TG 14:0_16:0_24:0

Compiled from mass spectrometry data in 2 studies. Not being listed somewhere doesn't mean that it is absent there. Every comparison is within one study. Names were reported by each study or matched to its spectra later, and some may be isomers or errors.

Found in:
  MIA PaCa-2 cells (Homo sapiens)	1 study
  pancreatic cancer cells (Mus musculus)	1 study

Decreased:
  arginine supplementation (1.149 mM) vs none, in TIFM with lipid-replete serum, in KrasG12D; Trp53-null mouse pancreatic ductal adenocarcinoma cells (mPDAC1) cultured in TIFM supplemented with 1.149 mM arginine vs KrasG12D; Trp53-null mouse pancreatic ductal adenocarcinoma cells (mPDAC1) cultured in TIFM: 2.8x (n=3)